Title: Proteins retained on a 50 kDa ultrafilter after a 100 kDa filter, native baker's yeast lysate (1 to 296 of 1780)

Native lysate of baker's yeast grown in rich glucose medium was first passed through a 100 kDa ultrafilter. The filtrate was then concentrated on a 50 kDa filter, and this page covers the retained material. It therefore holds proteins and complexes of intermediate size. It was digested with trypsin only, without limited proteolysis, so that protein amounts could be measured.

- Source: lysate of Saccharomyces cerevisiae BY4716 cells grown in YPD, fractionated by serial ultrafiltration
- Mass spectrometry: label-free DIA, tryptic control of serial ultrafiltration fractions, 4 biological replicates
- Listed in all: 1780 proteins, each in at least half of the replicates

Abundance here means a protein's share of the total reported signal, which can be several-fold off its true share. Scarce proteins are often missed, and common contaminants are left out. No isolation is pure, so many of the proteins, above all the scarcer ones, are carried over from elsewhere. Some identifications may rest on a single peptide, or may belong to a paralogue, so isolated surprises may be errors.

- ENO1 (Enolase 1)  5.5%, usual location: cytoplasm
- FBA1 (Fructose-bisphosphate aldolase)  5.1%
- SSA2 (Heat shock protein SSA2)  4%, usual location: cytoplasm and secreted
- GPM1 (Phosphoglycerate mutase 1)  3.4%, usual location: cytoplasm and mitochondrion
- PGK1 (Phosphoglycerate kinase)  3.4%, usual location: cytoplasm and mitochondrion
- TDH3 (Glyceraldehyde-3-phosphate dehydrogenase 3)  3.3%, usual location: cytoplasm and mitochondrion
- SOD1 (Superoxide dismutase [Cu-Zn])  3.2%, usual location: cytoplasm and mitochondrion
- ENO2 (Enolase 2)  2.9%, usual location: cytoplasm
- AHP1 (Peroxiredoxin AHP1)  2.4%, usual location: cytoplasm
- TPI1 (Triosephosphate isomerase)  2.3%
- EFB1 (Elongation factor 1-beta)  2.1%
- CPR1 (Peptidyl-prolyl cis-trans isomerase)  1.9%, usual location: cytoplasm and nucleus
- ADK1 (Adenylate kinase)  1.5%, usual location: cytoplasm and cytosol
- CPR3 (Peptidyl-prolyl cis-trans isomerase C, mitochondrial)  1.2%, usual location: mitochondrion
- ADH1 (Alcohol dehydrogenase 1)  1%, usual location: cytoplasm
- MMF1 (Protein MMF1, mitochondrial)  0.98%, usual location: mitochondrion
- ABP1 (Actin-binding protein)  0.91%, usual location: cytoplasm and cytoskeleton
- SSA1 (Heat shock protein SSA1)  0.9%, usual location: cytoplasm and secreted
- TMA19 (Translationally-controlled tumor protein homolog)  0.89%, usual location: cytoplasm and cytoskeleton
- APE3 (Aminopeptidase Y)  0.73%, usual location: vacuole
- SMT3 (Ubiquitin-like protein SMT3)  0.72%
- EGD2 (Nascent polypeptide-associated complex subunit alpha)  0.71%, usual location: cytoplasm and nucleus
- IPP1 (Inorganic pyrophosphatase)  0.7%, usual location: cytoplasm
- MBF1 (Multiprotein-bridging factor 1)  0.65%, usual location: cytoplasm and nucleus
- SSB1 (Ribosome-associated molecular chaperone SSB1)  0.6%, usual location: cytoplasm
- COF1 (Cofilin)  0.56%, usual location: cytoplasm and cytoskeleton
- ACT1 (Actin)  0.55%, usual location: cytoplasm and cytoskeleton
- SRP1 (Importin subunit alpha)  0.54%, usual location: cytoplasm and perinuclear region
- FPR1 (FK506-binding protein 1)  0.51%, usual location: cytoplasm and mitochondrion
- TRX2 (Thioredoxin-2)  0.48%, usual location: cytoplasm and Golgi
- SSC1 (Import motor subunit, mitochondrial)  0.48%, usual location: mitochondrion
- BMH1 (Protein BMH1)  0.48%
- RIB3 (3,4-dihydroxy-2-butanone 4-phosphate synthase)  0.47%, usual location: cytoplasm and nucleus
- GPP1 (Glycerol-1-phosphate phosphohydrolase 1)  0.43%, usual location: cytoplasm and nucleus
- OYE2 (NADPH dehydrogenase 2)  0.42%, usual location: cytoplasm and nucleus
- GUK1 (Guanylate kinase)  0.42%
- PIR1 (Cell wall mannoprotein PIR1)  0.41%, usual location: secreted and cell wall
- HSP10 (10 kDa heat shock protein, mitochondrial)  0.41%, usual location: mitochondrion
- RPP2A (Large ribosomal subunit protein P2A)  0.4%, usual location: cytoplasm
- SBA1 (Co-chaperone protein SBA1)  0.39%
- YGL242C (Ankyrin repeat-containing protein YGL242C)  0.36%
- TEF1 (Elongation factor 1-alpha)  0.34%, usual location: cytoplasm and cytoskeleton
- DUG1 (Cys-Gly metallodipeptidase DUG1)  0.33%, usual location: cytoplasm and mitochondrion
- BMH2 (Protein BMH2)  0.31%, usual location: cytoplasm and nucleus
- LIA1 (Deoxyhypusine hydroxylase)  0.3%, usual location: cytoplasm and nucleus
- BAT2 (Branched-chain-amino-acid aminotransferase, cytosolic)  0.29%, usual location: cytoplasm
- BGL2 (Glucan 1,3-beta-glucosidase)  0.27%, usual location: secreted and cell wall
- TIF3 (Eukaryotic translation initiation factor 4B)  0.27%
- YCL042W (Putative uncharacterized protein YCL042W)  0.27%
- CCS1 (Superoxide dismutase 1 copper chaperone)  0.27%, usual location: cytoplasm and mitochondrion
- CCW14 (Covalently-linked cell wall protein 14)  0.26%, usual location: secreted and cell wall
- NTF2 (Nuclear transport factor 2)  0.26%, usual location: cytoplasm
- THR4 (Threonine synthase)  0.26%
- HXK2 (Hexokinase-2)  0.25%
- FCY1 (Cytosine deaminase)  0.25%, usual location: cytoplasm and nucleus
- ZEO1 (Protein ZEO1)  0.25%, usual location: cell membrane
- YRB1 (Ran-specific GTPase-activating protein 1)  0.24%, usual location: cytoplasm and nucleus
- PDC1 (Pyruvate decarboxylase isozyme 1)  0.24%, usual location: cytoplasm and nucleus
- EFT1 (Elongation factor 2)  0.22%, usual location: cytoplasm
- SBP1 (Single-stranded nucleic acid-binding protein)  0.22%, usual location: cytoplasm and nucleus
- TSA1 (Peroxiredoxin TSA1)  0.22%, usual location: cytoplasm
- TAL1 (Transaldolase)  0.22%
- YSA1 (ADP-ribose pyrophosphatase)  0.21%
- CDC19 (Pyruvate kinase 1)  0.21%
- GRX1 (Glutaredoxin-1)  0.21%, usual location: cytoplasm and nucleus
- SGT2 (Small glutamine-rich tetratricopeptide repeat-containing protein 2)  0.21%, usual location: cytoplasm
- RPP1A (Large ribosomal subunit protein P1A)  0.2%, usual location: cytoplasm
- NCR1 (NPC intracellular sterol transporter 1-related protein 1)  0.2%, usual location: vacuole
- ACO1 (Aconitate hydratase, mitochondrial)  0.19%, usual location: mitochondrion and cytoplasm
- DUT1 (Deoxyuridine 5'-triphosphate nucleotidohydrolase)  0.19%
- PAB1 (Polyadenylate-binding protein, cytoplasmic and nuclear)  0.19%, usual location: cytoplasm and nucleus
- RDL1 (Thiosulfate:glutathione sulfurtransferase)  0.18%, usual location: mitochondrion
- PGM2 (Phosphoglucomutase 2)  0.18%, usual location: cytoplasm
- SCW4 (Probable family 17 glucosidase SCW4)  0.18%, usual location: secreted and cell wall
- HXK1 (Hexokinase-1)  0.18%
- HYP2 (Eukaryotic translation initiation factor 5A-1)  0.18%, usual location: cytoplasm
- STI1 (Heat shock protein STI1)  0.17%, usual location: cytoplasm
- VMA10 (V-type proton ATPase subunit G)  0.17%, usual location: vacuole
- RBL2 (Tubulin-specific chaperone A)  0.17%, usual location: cytoplasm and cytoskeleton
- RPP1B (Large ribosomal subunit protein P1B)  0.17%, usual location: cytoplasm
- PMI40 (Mannose-6-phosphate isomerase)  0.17%, usual location: cytoplasm
- RPL12A/RPL12B (Large ribosomal subunit protein uL11A)  0.16%, usual location: cytoplasm
- MET6 (5-methyltetrahydropteroyltriglutamate--homocysteine methyltransferase)  0.16%
- MRP8 (Uncharacterized protein MRP8)  0.16%, usual location: cytoplasm
- PHO3 (Constitutive acid phosphatase)  0.16%
- HSP60 (Heat shock protein 60, mitochondrial)  0.16%, usual location: mitochondrion
- RTN1 (Reticulon-like protein 1)  0.15%, usual location: endoplasmic reticulum
- SEC31 (Protein transport protein SEC31)  0.15%, usual location: cytoplasmic vesicle and copii-coated vesicle membrane
- TRR1 (Thioredoxin reductase 1)  0.14%, usual location: cytoplasm and mitochondrion
- TRX1 (Thioredoxin-1)  0.14%, usual location: nucleus and cytoplasm
- PSA1 (Mannose-1-phosphate guanyltransferase)  0.14%, usual location: cytoplasm
- GIS2 (Zinc finger protein GIS2)  0.14%, usual location: cytoplasm
- HSP82 (ATP-dependent molecular chaperone HSP82)  0.14%, usual location: cytoplasm
- CMD1 (Calmodulin)  0.14%, usual location: cytoplasm and cytoskeleton
- SHP1 (UBX domain-containing protein 1)  0.14%, usual location: nucleus and cytoplasm
- TPM1 (Tropomyosin-1)  0.14%, usual location: cytoplasm and cytoskeleton
- SAG1 (Alpha-agglutinin)  0.13%, usual location: secreted and cell wall
- YLR179C (Uncharacterized protein YLR179C)  0.13%
- VMA4 (V-type proton ATPase subunit E)  0.13%, usual location: vacuole
- SAK1 (SNF1-activating kinase 1)  0.13%, usual location: cytoplasm
- WTM1 (Transcriptional modulator WTM1)  0.13%, usual location: cytoplasm and nucleus
- RAD23 (UV excision repair protein RAD23)  0.13%, usual location: nucleus and cytoplasm
- PGM1 (Phosphoglucomutase 1)  0.12%, usual location: cytoplasm
- BBC1 (Myosin tail region-interacting protein MTI1)  0.12%, usual location: cytoplasm and cytoskeleton
- YGP1 (Protein YGP1)  0.12%, usual location: secreted
- EGD1 (Nascent polypeptide-associated complex subunit beta-1)  0.12%, usual location: cytoplasm and nucleus
- SSE1 (Heat shock protein homolog SSE1)  0.12%, usual location: cytoplasm
- SIS1 (Protein SIS1)  0.12%, usual location: cytoplasm and nucleus
- PDI1 (Protein disulfide-isomerase)  0.12%, usual location: endoplasmic reticulum
- FPR2 (Peptidyl-prolyl cis-trans isomerase FPR2)  0.12%, usual location: endoplasmic reticulum
- ILV5 (Ketol-acid reductoisomerase, mitochondrial)  0.12%, usual location: mitochondrion
- GCV3 (Glycine cleavage system H protein, mitochondrial)  0.11%, usual location: mitochondrion
- ESS1 (Peptidyl-prolyl cis-trans isomerase ESS1)  0.11%, usual location: cytoplasm and nucleus
- BFR1 (Nuclear segregation protein BFR1)  0.11%
- PFY1 (Profilin)  0.11%, usual location: cytoplasm and cytoskeleton
- CPR5 (Peptidyl-prolyl cis-trans isomerase D)  0.11%, usual location: endoplasmic reticulum
- STM1 (Suppressor protein STM1)  0.11%, usual location: cytoplasm and nucleus
- ECM33 (Cell wall protein ECM33)  0.1%, usual location: cell membrane and secreted
- LSB1 (LAS seventeen-binding protein 1)  0.1%, usual location: cytoplasm and nucleus
- HOM6 (Homoserine dehydrogenase)  0.099%
- YLR257W (Uncharacterized protein YLR257W)  0.099%, usual location: cytoplasm
- CYS3 (Cystathionine gamma-lyase)  0.099%, usual location: cytoplasm
- GLC8 (Protein GLC8)  0.099%
- GSY1/GSY2 (Glycogen [starch] synthase isoform 1)  0.098%
- HAM1 (Inosine triphosphate pyrophosphatase)  0.098%, usual location: cytoplasm and nucleus
- ATP1 (ATP synthase subunit alpha, mitochondrial)  0.098%, usual location: mitochondrion
- HMF1 (Protein HMF1)  0.096%, usual location: cytoplasm and nucleus
- BNA1 (3-hydroxyanthranilate 3,4-dioxygenase)  0.095%, usual location: cytoplasm and nucleus
- SEM1 (26S proteasome complex subunit SEM1)  0.094%
- ARO7 (Chorismate mutase)  0.094%, usual location: cytoplasm
- PIN3 ([PSI+] inducibility protein 3)  0.093%, usual location: cytoplasm and nucleus
- YKE2 (Prefoldin subunit 6)  0.092%, usual location: nucleus
- ADO1 (Adenosine kinase)  0.092%
- SUI1 (Eukaryotic translation initiation factor eIF-1)  0.092%
- NHP6A (Non-histone chromosomal protein 6A)  0.091%, usual location: nucleus and chromosome
- SUI3 (Eukaryotic translation initiation factor 2 subunit beta)  0.089%, usual location: cytoplasm and cytosol
- GRX2 (Glutaredoxin-2)  0.089%, usual location: cytoplasm and mitochondrion
- THO1 (Protein THO1)  0.088%
- YMR315W (Uncharacterized protein YMR315W)  0.088%
- CIS3 (Cell wall mannoprotein CIS3)  0.086%, usual location: secreted and cell wall
- VMA1 (V-type proton ATPase catalytic subunit A)  0.083%, usual location: vacuole
- MLC1 (Myosin light chain 1)  0.082%, usual location: bud neck and bud tip
- HCR1 (Eukaryotic translation initiation factor 3 subunit J)  0.082%, usual location: cytoplasm
- TPM2 (Tropomyosin-2)  0.081%, usual location: cytoplasm and cytoskeleton
- CDC48 (Cell division control protein 48)  0.08%, usual location: microsome and endoplasmic reticulum
- HCH1 (Hsp90 co-chaperone HCH1)  0.078%, usual location: cytoplasm and nucleus
- YJL055W (LOG family protein YJL055W)  0.078%
- RPL40A/RPL40B (Ubiquitin-ribosomal protein eL40A fusion protein)  0.077%, usual location: cytoplasm and nucleus
- THS1 (Threonine--tRNA ligase, cytoplasmic)  0.076%, usual location: cytoplasm
- HNT1 (Adenosine 5'-monophosphoramidase HNT1)  0.076%
- TOS1 (Probable circularly permuted 1,3-beta-glucanase TOS1)  0.075%, usual location: secreted and cell wall
- TFS1 (Carboxypeptidase Y inhibitor)  0.073%, usual location: cytoplasm
- ELF1 (Transcription elongation factor 1)  0.073%, usual location: nucleus
- CRN1 (Coronin-like protein)  0.071%
- TIF5 (Eukaryotic translation initiation factor 5)  0.071%
- CRP1 (Cruciform DNA-recognizing protein 1)  0.07%
- CLC1 (Clathrin light chain)  0.07%, usual location: cytoplasmic vesicle membrane and membrane
- TIF35 (Eukaryotic translation initiation factor 3 subunit G)  0.069%, usual location: cytoplasm
- YCR051W (Ankyrin repeat-containing protein YCR051W)  0.069%
- YNK1 (Nucleoside diphosphate kinase)  0.069%, usual location: cytoplasm and mitochondrion
- RNR4 (Ribonucleoside-diphosphate reductase small chain 2)  0.068%, usual location: nucleus
- APA1 (Protein APA1)  0.068%, usual location: cytoplasm and nucleus
- SIM1 (Probable secreted beta-glucosidase SIM1)  0.068%, usual location: secreted and cell wall
- TIF1 (ATP-dependent RNA helicase eIF4A)  0.067%, usual location: cytoplasm
- CPR6 (Peptidyl-prolyl cis-trans isomerase CPR6)  0.066%, usual location: cytoplasm
- FRD1 (Fumarate reductase 1)  0.066%, usual location: cytoplasm
- RAS2 (Ras-like protein 2)  0.066%, usual location: cell membrane
- ACB1 (Acyl-CoA-binding protein)  0.066%
- MGE1 (GrpE protein homolog, mitochondrial)  0.065%, usual location: mitochondrion
- YAR1 (Ankyrin repeat-containing protein YAR1)  0.065%
- DLD3 (D-2-hydroxyglutarate--pyruvate transhydrogenase DLD3)  0.064%, usual location: cytoplasm
- AIM21 (Altered inheritance of mitochondria protein 21)  0.063%, usual location: cytoplasm and cytoskeleton
- NUP2 (Nucleoporin NUP2)  0.063%, usual location: nucleus and nuclear pore complex
- MNP1 (Large ribosomal subunit protein bL12m)  0.062%, usual location: mitochondrion
- NHP6B (Non-histone chromosomal protein 6B)  0.06%, usual location: nucleus and chromosome
- SKP1 (Suppressor of kinetochore protein 1)  0.06%, usual location: cytoplasm and nucleus
- YDL124W (NADPH-dependent alpha-keto amide reductase)  0.059%, usual location: cytoplasm and nucleus
- ENT3 (Epsin-3)  0.059%, usual location: cytoplasm and Golgi
- TY1B-DR4 (Transposon Ty1-DR4 Gag-Pol polyprotein)  0.059%, usual location: cytoplasm and nucleus
- SSB2 (Ribosome-associated molecular chaperone SSB2)  0.058%, usual location: cytoplasm
- SNF7 (Vacuolar-sorting protein SNF7)  0.058%, usual location: cytoplasm and endosome membrane
- NPC2 (Phosphatidylglycerol/phosphatidylinositol transfer protein)  0.057%, usual location: vacuole
- GAS1 (1,3-beta-glucanosyltransferase GAS1)  0.056%, usual location: cell membrane and secreted
- SOL3 (6-phosphogluconolactonase 3)  0.056%, usual location: cytoplasm and nucleus
- CDC37 (Hsp90 co-chaperone Cdc37)  0.056%, usual location: cytoplasm
- YMR074C (Uncharacterized protein YMR074C)  0.055%
- HTB2 (Histone H2B.2)  0.054%, usual location: nucleus and chromosome
- RPS21B (Small ribosomal subunit protein eS21B)  0.054%, usual location: cytoplasm
- UTH1 (Probable secreted beta-glucosidase UTH1)  0.054%, usual location: mitochondrion and secreted
- LSM6 (LSM complex subunit LSM6)  0.054%, usual location: cytoplasm and nucleus
- PRC1 (Carboxypeptidase Y)  0.053%, usual location: vacuole
- PGI1 (Glucose-6-phosphate isomerase)  0.053%, usual location: cytoplasm and cytosol
- SHM2 (Serine hydroxymethyltransferase, cytosolic)  0.052%, usual location: cytoplasm
- ECM15 (UPF0045 protein ECM15)  0.052%, usual location: cytoplasm and nucleus
- SEC53 (Phosphomannomutase)  0.051%, usual location: cytoplasm
- YML079W (Uncharacterized protein YML079W)  0.05%
- CRH1 (Congo red hypersensitive protein 1)  0.05%, usual location: secreted and cell wall
- ADE17 (Bifunctional purine biosynthesis protein ADE17)  0.05%, usual location: cytoplasm and cytosol
- SSO2 (Protein SSO2)  0.05%, usual location: membrane
- DEF1 (RNA polymerase II degradation factor 1)  0.05%, usual location: cytoplasm and nucleus
- PAN1 (Actin cytoskeleton-regulatory complex protein PAN1)  0.049%, usual location: cell membrane and endosome membrane
- YEF3 (Elongation factor 3A)  0.049%, usual location: cytoplasm and cytosol
- TUP1 (General transcriptional corepressor TUP1)  0.049%, usual location: nucleus
- TDH1 (Glyceraldehyde-3-phosphate dehydrogenase 1)  0.049%, usual location: cytoplasm
- RTC3 (Restriction of telomere capping protein 3)  0.048%, usual location: cytoplasm and nucleus
- GUS1 (Glutamate--tRNA ligase, cytoplasmic)  0.047%, usual location: cytoplasm and mitochondrion
- TIM9 (Mitochondrial import inner membrane translocase subunit TIM9)  0.047%, usual location: mitochondrion
- VRP1 (Verprolin)  0.047%, usual location: cytoplasm and cytoskeleton
- ADH6 (NADP-dependent alcohol dehydrogenase 6)  0.046%, usual location: cytoplasm and nucleus
- ERG10 (Acetyl-CoA acetyltransferase)  0.046%, usual location: cytoplasm and cytosol
- GLO2 (Hydroxyacylglutathione hydrolase, cytoplasmic isozyme)  0.045%, usual location: cytoplasm
- URA1 (Dihydroorotate dehydrogenase (fumarate))  0.045%, usual location: cytoplasm
- RNR2 (Ribonucleoside-diphosphate reductase small chain 1)  0.045%, usual location: nucleus
- AIP1 (Actin-interacting protein 1)  0.045%, usual location: cytoplasm and cytoskeleton
- WWM1 (WW domain-containing protein WWM1)  0.045%, usual location: cytoplasm and nucleus
- HSP12 (12 kDa heat shock protein)  0.044%
- DPS1 (Aspartate--tRNA ligase, cytoplasmic)  0.044%, usual location: cytoplasm
- TIF4631 (Eukaryotic initiation factor 4F subunit p150)  0.044%, usual location: cytoplasm and p-body
- ARO2 (Chorismate synthase ARO2)  0.044%
- KAR2 (Endoplasmic reticulum chaperone BiP)  0.043%, usual location: endoplasmic reticulum
- PBI2 (Protease B inhibitor 2)  0.043%, usual location: cytoplasm
- ARO4 (Phospho-2-dehydro-3-deoxyheptonate aldolase, tyrosine-inhibited)  0.042%
- DCP2 (m7GpppN-mRNA hydrolase)  0.042%, usual location: cytoplasm and p-body
- YRA1 (RNA annealing protein YRA1)  0.042%, usual location: nucleus
- ARC1 (tRNA-aminoacylation cofactor ARC1)  0.041%, usual location: cytoplasm
- GLO3 (ADP-ribosylation factor GTPase-activating protein GLO3)  0.041%, usual location: Golgi
- TIF11 (Eukaryotic translation initiation factor 1A)  0.041%
- PRB1 (Cerevisin)  0.041%, usual location: vacuole
- MDH1 (Malate dehydrogenase, mitochondrial)  0.041%, usual location: mitochondrion
- ALD6 (Magnesium-activated aldehyde dehydrogenase, cytosolic)  0.041%, usual location: cytoplasm
- GPD1 (Glycerol-3-phosphate dehydrogenase [NAD(+)] 1)  0.04%, usual location: cytoplasm and peroxisome
- LHP1 (La protein homolog)  0.039%, usual location: nucleus
- MXR1 (Peptide methionine sulfoxide reductase)  0.039%
- YPI1 (Type 1 phosphatases regulator YPI1)  0.039%, usual location: nucleus
- VMA2 (V-type proton ATPase subunit B)  0.039%, usual location: vacuole
- HSP31 (Glutathione-independent glyoxalase HSP31)  0.038%, usual location: cytoplasm and p-body
- RPL13A (Large ribosomal subunit protein eL13A)  0.038%, usual location: cytoplasm
- CHZ1 (Histone H2A.Z-specific chaperone CHZ1)  0.038%, usual location: nucleus
- CDC33 (Eukaryotic translation initiation factor 4E)  0.038%, usual location: cytoplasm and nucleus
- YGR130C (Uncharacterized protein YGR130C)  0.038%
- ACP1 (Acyl carrier protein, mitochondrial)  0.038%, usual location: mitochondrion
- RDL2 (Thiosulfate sulfurtransferase RDL2, mitochondrial)  0.037%, usual location: mitochondrion
- SSZ1 (Ribosome-associated complex subunit SSZ1)  0.037%, usual location: cytoplasm
- TUF1 (Elongation factor Tu, mitochondrial)  0.037%, usual location: mitochondrion
- ERG20 (Farnesyl pyrophosphate synthase)  0.037%
- MDM38 (Mitochondrial distribution and morphology protein 38)  0.037%, usual location: mitochondrion
- EDE1 (EH domain-containing and endocytosis protein 1)  0.036%, usual location: cytoplasm
- UBP12 (Ubiquitin carboxyl-terminal hydrolase 12)  0.036%
- SAM4 (Homocysteine S-methyltransferase 2)  0.036%, usual location: cytoplasm and nucleus
- RPS28A (Small ribosomal subunit protein eS28A)  0.036%, usual location: cytoplasm
- CDC60 (Leucine--tRNA ligase, cytoplasmic)  0.036%, usual location: cytoplasm
- PCC1 (EKC/KEOPS complex subunit PCC1)  0.036%, usual location: nucleus and chromosome
- AQR1 (Probable transporter AQR1)  0.036%, usual location: membrane
- SCP160 (Protein SCP160)  0.036%, usual location: endoplasmic reticulum and nucleus
- FPR3 (Peptidyl-prolyl cis-trans isomerase)  0.036%, usual location: nucleus and nucleolus
- BCY1 (cAMP-dependent protein kinase regulatory subunit)  0.036%, usual location: cytoplasm and nucleus
- PRO2 (Gamma-glutamyl phosphate reductase)  0.036%
- PDX3 (Pyridoxamine 5'-phosphate oxidase)  0.035%, usual location: mitochondrion
- YHR138C (Uncharacterized protein YHR138C)  0.035%
- RPS27A/RPS27B (Small ribosomal subunit protein eS27A)  0.035%, usual location: cytoplasm
- NET1 (Nucleolar protein NET1)  0.035%, usual location: nucleus and nucleolus
- UTR2 (Congo red hypersensitive protein 2)  0.035%, usual location: secreted and cell wall
- CUE5 (Ubiquitin-binding protein CUE5)  0.035%, usual location: cytoplasm
- TSL1 (Trehalose synthase complex regulatory subunit TSL1)  0.034%, usual location: cytoplasm
- SFA1 (S-(hydroxymethyl)glutathione dehydrogenase)  0.034%, usual location: cytoplasm and mitochondrion
- PHO12 (Acid phosphatase PHO12)  0.034%
- RPG1 (Eukaryotic translation initiation factor 3 subunit A)  0.034%, usual location: cytoplasm
- TRP5 (Tryptophan synthase)  0.034%
- SCW11 (Probable family 17 glucosidase SCW11)  0.034%, usual location: secreted and cell wall
- RPT5 (26S proteasome regulatory subunit 6A)  0.034%, usual location: cytoplasm and nucleus
- PFK2 (ATP-dependent 6-phosphofructokinase subunit beta)  0.034%, usual location: cytoplasm and mitochondrion
- ALA1 (Alanine--tRNA ligase, mitochondrial)  0.034%, usual location: cytoplasm and mitochondrion
- HSP26 (Heat shock protein 26)  0.033%
- EFM5 (Protein-lysine N-methyltransferase EFM5)  0.033%, usual location: cytoplasm
- YHR020W (Putative proline--tRNA ligase YHR020W)  0.033%
- RCN2 (Regulator of calcineurin 2)  0.033%, usual location: cytoplasm
- SUN4 (Probable secreted beta-glucosidase SUN4)  0.033%, usual location: secreted and cell wall
- MDG1 (Signal transduction protein MDG1)  0.033%, usual location: cell membrane
- GVP36 (Protein GVP36)  0.033%, usual location: Golgi
- DSK2 (Ubiquitin domain-containing protein DSK2)  0.032%, usual location: nucleus
- NSP1 (Nucleoporin NSP1)  0.032%, usual location: nucleus and nuclear pore complex
- LSB3 (LAS seventeen-binding protein 3)  0.031%, usual location: cytoplasm
- HYR1 (Glutathione peroxidase-like peroxiredoxin HYR1)  0.031%, usual location: cytoplasm and mitochondrion
- SCD6 (Protein SCD6)  0.031%, usual location: cytoplasm and p-body
- RPS12 (Small ribosomal subunit protein eS12)  0.031%, usual location: cytoplasm
- DID2 (Vacuolar protein-sorting-associated protein 46)  0.031%, usual location: endosome membrane and endomembrane system
- RPO26 (DNA-directed RNA polymerases I, II, and III subunit RPABC2)  0.031%, usual location: cytoplasm and nucleus
- RIM1 (Single-stranded DNA-binding protein RIM1, mitochondrial)  0.03%, usual location: mitochondrion
- IDP1 (Isocitrate dehydrogenase [NADP], mitochondrial)  0.03%, usual location: mitochondrion
- EIS1 (Eisosome protein 1)  0.03%, usual location: cytoplasmic granule and cell membrane
- SPA2 (Protein SPA2)  0.029%, usual location: cell tip
- ZUO1 (Zuotin)  0.029%, usual location: cytoplasm
- FUN12 (Eukaryotic translation initiation factor 5B)  0.029%, usual location: cytoplasm
- RIB1 (GTP cyclohydrolase-2)  0.029%
- HRI1 (Protein HRI1)  0.029%, usual location: cytoplasm and nucleus
- RPL7A (Large ribosomal subunit protein uL30A)  0.029%, usual location: cytoplasm

Glycolytic enzymes (enolase, aldolase, phosphoglycerate kinase and mutase) and the Hsp70 chaperone SSA2 lead the list. Ribosomal proteins rank low apart from the stalk protein P2A, consistent with ribosomes having been removed by the previous filter. Small proteins such as SOD1, CPR1 and AHP1 also rank high, probably reflecting the imperfect cutoff of ultrafilters.